Phospholipid changes in human MCF-7 breast cancer cells after 7 days of giredestrant

Human MCF-7 breast cancer cells were cultured for 7 days with 0.6 nM giredestrant or with DMSO vehicle, and their phosphatidylcholine and phosphatidylethanolamine species were quantified. Giredestrant is a selective estrogen receptor degrader, a drug class used against estrogen receptor-positive breast cancer. Lipids with polyunsaturated chains are the substrates of the lipid peroxidation that drives ferroptosis.

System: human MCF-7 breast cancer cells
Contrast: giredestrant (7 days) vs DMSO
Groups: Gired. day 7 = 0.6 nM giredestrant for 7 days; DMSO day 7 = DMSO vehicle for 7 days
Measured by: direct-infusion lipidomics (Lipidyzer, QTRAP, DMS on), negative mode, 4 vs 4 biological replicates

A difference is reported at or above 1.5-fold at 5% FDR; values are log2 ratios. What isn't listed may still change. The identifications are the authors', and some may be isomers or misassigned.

Of 405 compounds compared, 54 were higher and 23 lower in “Gired. day 7” than in “DMSO day 7”.

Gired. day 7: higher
molecule,log2_ratio,consistent_replicates
PC 18:0_20:4,+2.0,4/4
PE P-18:1_20:4,+1.9,4/4
PC 18:0_20:3,+1.8,4/4
PE P-16:0_22:5,+1.7,4/4
PC 16:0_20:4,+1.6,4/4
PE P-16:0_20:4,+1.6,4/4
PE P-16:0_22:6,+1.6,4/4
PC 16:0_20:3,+1.5,4/4
PE P-18:1_22:5,+1.5,4/4
PC 16:0_20:5,+1.4,4/4
PE P-18:0_20:4,+1.4,4/4
PC 18:0_20:5,+1.4,4/4
PE 16:0_22:5,+1.3,4/4
PC 18:0_18:2,+1.3,4/4
PE 16:0_22:6,+1.2,4/4
PE P-18:0_22:5,+1.2,4/4
PE P-18:1_22:6,+1.1,4/4
PC 16:0_18:2,+1.1,4/4
PC 16:0_22:5,+1.1,4/4
PC 17:0_20:4,+1.0,4/4
PE O-16:0_20:4,+1.0,4/4
PC 17:0_18:2,+1.0,4/4
PE P-18:1_20:5,+1.0,4/4
PE P-16:0_20:5,+1.0,4/4
PC 18:0_22:5,+1.0,4/4
PE 18:0_22:5,+0.9,4/4
PE P-18:2_20:4,+0.9,4/4
PE 18:0_20:4,+0.9,4/4
LPC 18:0,+0.9,4/4
PE 18:0_20:3,+0.9,4/4
PC 18:1_20:4,+0.9,4/4
PE 18:0_18:2,+0.9,4/4
PC 18:1_20:3,+0.9,4/4
PC 20:0_20:4,+0.9,4/4
PE P-18:1_18:2,+0.9,4/4
PE P-18:0_22:6,+0.8,4/4
PE O-18:0_22:5,+0.8,4/4
PC 14:0_20:4,+0.8,4/4
PC 15:0_20:4,+0.8,4/4
PC 18:2_20:4,+0.8,4/4
PE O-18:0_20:4,+0.7,4/4
LPE 20:4,+0.7,4/4
PC 14:0_18:2,+0.7,4/4
PE P-18:1_20:3,+0.7,4/4
PC 18:0_22:6,+0.7,4/4
PC 18:1_20:5,+0.7,4/4
PE 18:2_20:4,+0.7,4/4
LPC 20:4,+0.7,4/4
PC 15:0_18:2,+0.7,4/4
PC 16:0_18:3,+0.6,4/4
PC 18:2_18:2,+0.6,4/4
PC 16:0_22:6,+0.6,4/4
PE 17:0_20:4,+0.6,4/4
PE P-18:0_20:5,+0.6,4/4

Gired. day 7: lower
metabolite,log2_ratio,consistent_replicates
PE 18:1_16:1,-1.5,4/4
PE 18:1_20:1,-1.3,4/4
PE 18:1_18:1,-1.1,4/4
PC 18:1_20:1,-1.1,4/4
PC 18:1_18:1,-1.1,4/4
PE P-18:0_16:1,-1.0,4/4
PC 16:1_18:1,-1.0,4/4
PE 18:1_22:1,-0.9,4/4
PE 16:0_16:1,-0.9,4/4
PE 16:0_20:1,-0.9,4/4
PE 22:0_18:1,-0.8,4/4
PE 18:1_14:1,-0.8,4/4
PE P-16:0_16:1,-0.8,4/4
PE P-18:0_18:1,-0.8,4/4
PC 16:0_20:1,-0.7,4/4
PC 14:0_20:1,-0.7,4/4
PC 14:0_16:1,-0.7,4/4
PE 18:1_22:2,-0.7,4/4
PC 16:1_20:0,-0.7,4/4
PE O-18:0_16:1,-0.6,4/4
PC 14:0_14:0,-0.6,4/4
PE 18:0_20:1,-0.6,4/4
PE 14:0_18:1,-0.6,4/4

Nearly all the species that rise carry polyunsaturated chains (18:2, 20:3, 20:4, 20:5, 22:5, 22:6), and many are ether-linked or plasmalogen PE. The species that fall mostly carry monounsaturated chains such as 16:1, 18:1 and 20:1. Together these amount to a shift from monounsaturated towards polyunsaturated acyl chains across both PC and PE.